5568880 V-type proton ATPase subunit G in Aedes aegypti

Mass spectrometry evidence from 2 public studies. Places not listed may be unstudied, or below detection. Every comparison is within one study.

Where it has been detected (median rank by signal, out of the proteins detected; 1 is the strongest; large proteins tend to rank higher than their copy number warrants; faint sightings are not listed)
* embryo (Aedes aegypti with Wolbachia pipientis); rank 640 of 1000 (1 study)
* Aag-2 cells; rank 800 of 1400 (1 study)
* testis (Aedes aegypti with Wolbachia pipientis); rank 1100 of 2400 (1 study)
* Aag-2 cells (Aedes aegypti with Chikungunya virus); rank 810 of 1300 (1 study)